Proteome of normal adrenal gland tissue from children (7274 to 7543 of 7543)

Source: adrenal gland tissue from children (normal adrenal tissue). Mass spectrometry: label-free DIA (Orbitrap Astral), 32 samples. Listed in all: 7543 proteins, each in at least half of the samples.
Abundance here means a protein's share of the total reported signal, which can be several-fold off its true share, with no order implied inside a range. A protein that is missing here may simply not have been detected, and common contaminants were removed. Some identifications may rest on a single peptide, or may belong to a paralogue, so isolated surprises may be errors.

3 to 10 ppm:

| symbol | name |
| --- | --- |
| ABCC10 | ATP-binding cassette sub-family C member 10 |
| ABHD13 | Protein ABHD13 |
| AKR7L | Aflatoxin B1 aldehyde reductase member 4 |
| C19orf25 | UPF0449 protein C19orf25 |
| CAAP1 | Caspase activity and apoptosis inhibitor 1 |
| CD53 | Leukocyte surface antigen CD53 |
| CD8A | T-cell surface glycoprotein CD8 alpha chain |
| CDS1 | Phosphatidate cytidylyltransferase 1 |
| CLDND1 | Claudin domain-containing protein 1 |
| CLK4 | Dual specificity protein kinase CLK4 |
| COQ4 | Ubiquinone biosynthesis protein COQ4 homolog, mitochondrial |
| CWF19L2 | CWF19-like protein 2 |
| CYB5R4 | Cytochrome b5 reductase 4 |
| ECSCR | Endothelial cell-specific chemotaxis regulator |
| ERAL1 | GTPase Era, mitochondrial |
| ERMAP | Erythroid membrane-associated protein |
| ESS2 | Splicing factor ESS-2 homolog |
| FIZ1 | Flt3-interacting zinc finger protein 1 |
| FRA10AC1 | Protein FRA10AC1 |
| FRS2 | Fibroblast growth factor receptor substrate 2 |
| GPT | Alanine aminotransferase 1 |
| HERC5 | E3 ISG15--protein ligase HERC5 |
| IFT52 | Intraflagellar transport protein 52 homolog |
| INO80C | INO80 complex subunit C |
| INTS15 | Integrator complex subunit 15 |
| KLHL42 | Kelch-like protein 42 |
| LIG1 | DNA ligase 1 |
| NAB1 | NGFI-A-binding protein 1 |
| NCOA6 | Nuclear receptor coactivator 6 |
| NOVA1 | RNA-binding protein Nova-1 |
| NUDT12 | NAD-capped RNA hydrolase NUDT12 |
| PAK6 | Serine/threonine-protein kinase PAK 6 |
| POLE | DNA polymerase epsilon catalytic subunit A |
| PPM1K | Protein phosphatase Mn(2+)-dependent 1K |
| PPP3CC | Serine/threonine-protein phosphatase 2B catalytic subunit gamma isoform |
| PPP4R2 | Serine/threonine-protein phosphatase 4 regulatory subunit 2 |
| PTPN13 | Tyrosine-protein phosphatase non-receptor type 13 |
| QRSL1 | Glutamyl-tRNA(Gln) amidotransferase subunit A, mitochondrial |
| RBM3 | RNA-binding protein 3 |
| RGCC | Regulator of cell cycle RGCC |
| RGL1 | Ral guanine nucleotide dissociation stimulator-like 1 |
| RGS3 | Regulator of G-protein signaling 3 |
| RHBDD3 | Rhomboid domain-containing protein 3 |
| RIMOC1 | RAB7A-interacting MON1-CCZ1 complex subunit 1 |
| RNF114 | E3 ubiquitin-protein ligase RNF114 |
| RNF126 | E3 ubiquitin-protein ligase RNF126 |
| RNF149 | E3 ubiquitin-protein ligase RNF149 |
| SECISBP2 | Selenocysteine insertion sequence-binding protein 2 |
| SENP1 | Sentrin-specific protease 1 |
| SLC35E2B | Solute carrier family 35 member E2B |
| SLC39A7 | Zinc transporter SLC39A7 |
| SSNA1 | Microtubule nucleation factor SSNA1 |
| SSPN | Sarcospan |
| TCF20 | Transcription factor 20 |
| TFPT | TCF3 fusion partner |
| TNRC6B | Trinucleotide repeat-containing gene 6B protein |
| TUT1 | Speckle targeted PIP5K1A-regulated poly(A) polymerase |
| USP20 | Ubiquitin carboxyl-terminal hydrolase 20 |
| WASF1 | Actin-binding protein WASF1 |
| ZDHHC13 | Palmitoyltransferase ZDHHC13 |

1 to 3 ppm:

| symbol | description |
| --- | --- |
| ABCA2 | ATP-binding cassette sub-family A member 2 |
| ACOT11 | Acyl-coenzyme A thioesterase 11 |
| ACSM3 | Acyl-coenzyme A synthetase ACSM3, mitochondrial |
| ADGRL1 | Adhesion G protein-coupled receptor L1 |
| AGTR1 | Type-1 angiotensin II receptor |
| ALKBH3 | Alpha-ketoglutarate-dependent dioxygenase alkB homolog 3 |
| ALKBH4 | Alpha-ketoglutarate-dependent dioxygenase alkB homolog 4 |
| ANG | Angiogenin |
| ANGEL2 | Protein angel homolog 2 |
| ANKH | Mineralization regulator ANKH |
| ARG2 | Arginase-2, mitochondrial |
| ARHGEF3 | Rho guanine nucleotide exchange factor 3 |
| ARID4A | AT-rich interactive domain-containing protein 4A |
| B4GALT5 | Beta-1,4-galactosyltransferase 5 |
| B4GALT7 | Beta-1,4-galactosyltransferase 7 |
| BANP | Protein BANP |
| BCAR3 | Breast cancer anti-estrogen resistance protein 3 |
| BLTP3A | Bridge-like lipid transfer protein family member 3A |
| BLTP3B | Bridge-like lipid transfer protein family member 3B |
| BRF1 | Transcription factor IIIB 90 kDa subunit |
| BTK | Tyrosine-protein kinase BTK |
| C1orf50 | Uncharacterized protein C1orf50 |
| C6orf136 | Uncharacterized protein C6orf136 |
| CACTIN | Splicing factor Cactin |
| CAMKK1 | Calcium/calmodulin-dependent protein kinase kinase 1 |
| CARD8 | Caspase recruitment domain-containing protein 8 |
| CCNH | Cyclin-H |
| CCNL2 | Cyclin-L2 |
| CDH6 | Cadherin-6 |
| CDK1 | Cyclin-dependent kinase 1 |
| CGN | Cingulin |
| CHAD | Chondroadherin |
| COL26A1 | Collagen alpha-1(XXVI) chain |
| COX16 | Cytochrome c oxidase assembly protein COX16 homolog, mitochondrial |
| CR1 | Complement receptor type 1 |
| CSNK1G3 | Casein kinase I isoform gamma-3 |
| CYP1B1 | Cytochrome P450 1B1 |
| DCP2 | m7GpppN-mRNA hydrolase |
| DDO | D-aspartate oxidase |
| DDX60L | Probable ATP-dependent RNA helicase DDX60-like |
| DENND5B | DENN domain-containing protein 5B |
| DET1 | DET1 homolog |
| DGKE | Diacylglycerol kinase epsilon |
| DNAJC5 | DnaJ homolog subfamily C member 5 |
| DNTTIP1 | Deoxynucleotidyltransferase terminal-interacting protein 1 |
| DPH6 | Diphthine--ammonia ligase |
| DPY30 | Protein dpy-30 homolog |
| DSTYK | Dual serine/threonine and tyrosine protein kinase |
| DYNC2I2 | Cytoplasmic dynein 2 intermediate chain 2 |
| DYNC2LI1 | Cytoplasmic dynein 2 light intermediate chain 1 |
| EGR1 | Early growth response protein 1 |
| EPHA2 | Ephrin type-A receptor 2 |
| ERCC6 | DNA excision repair protein ERCC-6 |
| ESRRA | Steroid hormone receptor ERR1 |
| EVI5L | EVI5-like protein |
| FAM117B | Protein FAM117B |
| FAM171A2 | Protein FAM171A2 |
| FAM174A | Membrane protein FAM174A |
| FBXL4 | F-box/LRR-repeat protein 4 |
| FBXO6 | F-box only protein 6 |
| FBXW5 | F-box/WD repeat-containing protein 5 |
| FGR | Tyrosine-protein kinase Fgr |
| FOLH1 | Glutamate carboxypeptidase 2 |
| FPGT | Fucose-1-phosphate guanylyltransferase |
| FYB1 | FYN-binding protein 1 |
| FZR1 | Fizzy-related protein homolog |
| GAB2 | GRB2-associated-binding protein 2 |
| GALNT4 | Polypeptide N-acetylgalactosaminyltransferase 4 |
| GAN | Gigaxonin |
| GCHFR | GTP cyclohydrolase 1 feedback regulatory protein |
| GDPGP1 | GDP-D-glucose phosphorylase 1 |
| GORASP1 | Golgi reassembly-stacking protein 1 |
| GRAMD1C | Protein Aster-C |
| GRAP2 | GRB2-related adapter protein 2 |
| GSTA3 | Glutathione S-transferase A3 |
| HDAC8 | Histone deacetylase 8 |
| HECA | Headcase protein homolog |
| HSD11B2 | 11-beta-hydroxysteroid dehydrogenase type 2 |
| IGKV6-21 | Immunoglobulin kappa variable 6-21 |
| IGLV6-57 | Immunoglobulin lambda variable 6-57 |
| IGSF3 | Immunoglobulin superfamily member 3 |
| ING3 | Inhibitor of growth protein 3 |
| IRF5 | Interferon regulatory factor 5 |
| ITGA4 | Integrin alpha-4 |
| ITGAL | Integrin alpha-L |
| ITPRIP | Inositol 1,4,5-trisphosphate receptor-interacting protein |
| KDM1B | Lysine-specific histone demethylase 2 |
| KDM6A | Lysine-specific demethylase 6A |
| KMT2C | Histone-lysine N-methyltransferase 2C |
| LRIG2 | Leucine-rich repeats and immunoglobulin-like domains protein 2 |
| LRRC17 | Leucine-rich repeat-containing protein 17 |
| LRRC45 | Leucine-rich repeat-containing protein 45 |
| LRRC75A | Leucine-rich repeat-containing protein 75A |
| LSM14B | Protein LSM14 homolog B |
| LYST | Lysosomal-trafficking regulator |
| MAFK | Transcription factor MafK |
| MAPDA | N6-Methyl-AMP deaminase |
| MAPK11 | Mitogen-activated protein kinase 11 |
| MARCO | Macrophage receptor MARCO |
| MB | Myoglobin |
| MCL1 | Induced myeloid leukemia cell differentiation protein Mcl-1 |
| MCRS1 | Microspherule protein 1 |
| MEF2A | Myocyte-specific enhancer factor 2A |
| METTL1 | tRNA (guanine-N(7)-)-methyltransferase |
| MKRN1 | E3 ubiquitin-protein ligase makorin-1 |
| MLST8 | Target of rapamycin complex subunit LST8 |
| MPHOSPH8 | M-phase phosphoprotein 8 |
| MRPL27 | Large ribosomal subunit protein bL27m |
| MSL2 | E3 ubiquitin-protein ligase MSL2 |
| MT3 | Metallothionein-3 |
| MTIF3 | Translation initiation factor IF-3, mitochondrial |
| MTSS2 | Protein MTSS 2 |
| NAGPA | N-acetylglucosamine-1-phosphodiester alpha-N-acetylglucosaminidase |
| NBR1 | Next to BRCA1 gene 1 protein |
| NDUFA1 | NADH dehydrogenase [ubiquinone] 1 alpha subcomplex subunit 1 |
| NDUFB7 | NADH dehydrogenase [ubiquinone] 1 beta subcomplex subunit 7 |
| NFATC2IP | NFATC2-interacting protein |
| NFATC3 | Nuclear factor of activated T-cells, cytoplasmic 3 |
| NOP14 | Nucleolar protein 14 |
| NPHP3 | Nephrocystin-3 |
| NR2F1 | COUP transcription factor 1 |
| NSL1 | Kinetochore-associated protein NSL1 homolog |
| OSBPL3 | Oxysterol-binding protein-related protein 3 |
| OSBPL6 | Oxysterol-binding protein-related protein 6 |
| PAGR1 | PAXIP1-associated glutamate-rich protein 1 |
| PCDH12 | Protocadherin-12 |
| PDGFC | Platelet-derived growth factor C |
| PFKFB4 | 6-phosphofructo-2-kinase/fructose-2,6-bisphosphatase 4 |
| PHLDA1 | Pleckstrin homology-like domain family A member 1 |
| PHLDB3 | Pleckstrin homology-like domain family B member 3 |
| PIAS4 | E3 SUMO-protein ligase PIAS4 |
| PIP5K1C | Phosphatidylinositol 4-phosphate 5-kinase type-1 gamma |
| PLXNA2 | Plexin-A2 |
| PLXNC1 | Plexin-C1 |
| PM20D2 | Xaa-Arg dipeptidase |
| POP4 | Ribonuclease P protein subunit p29 |
| PRKCH | Protein kinase C eta type |
| PTPDC1 | Protein tyrosine phosphatase domain-containing protein 1 |
| RAB11FIP3 | Rab11 family-interacting protein 3 |
| RAD1 | Cell cycle checkpoint protein RAD1 |
| RASGRP2 | RAS guanyl-releasing protein 2 |
| RASL12 | Ras-like protein family member 12 |
| RNASEH2B | Ribonuclease H2 subunit B |
| RRN3 | RNA polymerase I-specific transcription initiation factor RRN3 |
| S100A12 | Protein S100-A12 |
| SEC22A | Vesicle-trafficking protein SEC22a |
| SEMA3B | Semaphorin-3B |
| SGSM1 | Small G protein signaling modulator 1 |
| SHBG | Sex hormone-binding globulin |
| SIPA1L3 | Signal-induced proliferation-associated 1-like protein 3 |
| SLC12A6 | Solute carrier family 12 member 6 |
| SLC29A3 | Equilibrative nucleoside transporter 3 |
| SLC35E1 | Solute carrier family 35 member E1 |
| SLC38A6 | Solute carrier family 38 member 6 |
| SMAD1 | Mothers against decapentaplegic homolog 1 |
| SMOC1 | SPARC-related modular calcium-binding protein 1 |
| SP2 | Transcription factor Sp2 |
| SPATA2 | Spermatogenesis-associated protein 2 |
| SPATS2 | Spermatogenesis-associated serine-rich protein 2 |
| SRPK1 | SRSF protein kinase 1 |
| ST14 | Suppressor of tumorigenicity 14 protein |
| STUM | Protein stum homolog |
| SULT1A3/SULT1A4 | Sulfotransferase 1A3 |
| TAB2 | TGF-beta-activated kinase 1 and MAP3K7-binding protein 2 |
| TADA1 | Transcriptional adapter 1 |
| TAF10 | Transcription initiation factor TFIID subunit 10 |
| TASP1 | Threonine aspartase 1 |
| TCAF2 | TRPM8 channel-associated factor 2 |
| TCF12 | Transcription factor 12 |
| TGFBR1 | TGF-beta receptor type-1 |
| THAP11 | THAP domain-containing protein 11 |
| TMBIM6 | Bax inhibitor 1 |
| TMCO3 | Transmembrane and coiled-coil domain-containing protein 3 |
| TMED3 | Transmembrane emp24 domain-containing protein 3 |
| TMEM26 | Transmembrane protein 26 |
| TMTC1 | Protein O-mannosyl-transferase TMTC1 |
| TPBG | Trophoblast glycoprotein |
| TPRG1L | Tumor protein p63-regulated gene 1-like protein |
| TRIM11 | E3 ubiquitin-protein ligase TRIM11 |
| TRIM23 | E3 ubiquitin-protein ligase TRIM23 |
| TSPAN6 | Tetraspanin-6 |
| TSR3 | 18S rRNA aminocarboxypropyltransferase |
| TTC39A | Tetratricopeptide repeat protein 39A |
| TTC9C | Tetratricopeptide repeat protein 9C |
| TTL | Tubulin--tyrosine ligase |
| TUSC1 | Tumor suppressor candidate gene 1 protein |
| TVP23C | Golgi apparatus membrane protein TVP23 homolog C |
| TWNK | Twinkle mtDNA helicase |
| TXNDC16 | Thioredoxin domain-containing protein 16 |
| UMAD1 | UBAP1-MVB12-associated (UMA)-domain containing protein 1 |
| UNC5B | Netrin receptor UNC5B |
| UQCC3 | Ubiquinol-cytochrome-c reductase complex assembly factor 3 |
| USP16 | Ubiquitin carboxyl-terminal hydrolase 16 |
| VRK2 | Serine/threonine-protein kinase VRK2 |
| WASF3 | Actin-binding protein WASF3 |
| WASHC2C | WASH complex subunit 2C |
| WDR25 | WD repeat-containing protein 25 |
| WDR47 | WD repeat-containing protein 47 |
| WIPI1 | WD repeat domain phosphoinositide-interacting protein 1 |
| XYLT1 | Xylosyltransferase 1 |
| YJU2B | Probable splicing factor YJU2B |
| YTHDF1 | YTH domain-containing family protein 1 |
| ZBTB16 | Zinc finger and BTB domain-containing protein 16 |
| ZC3HAV1L | Zinc finger CCCH-type antiviral protein 1-like |
| ZKSCAN1 | Zinc finger protein with KRAB and SCAN domains 1 |
| ZNF428 | Zinc finger protein 428 |
| ZNF511 | Zinc finger protein 511 |
| ZNF579 | Zinc finger protein 579 |
| ZNF652 | Zinc finger protein 652 |
| ZNF654 | Zinc finger protein 654 |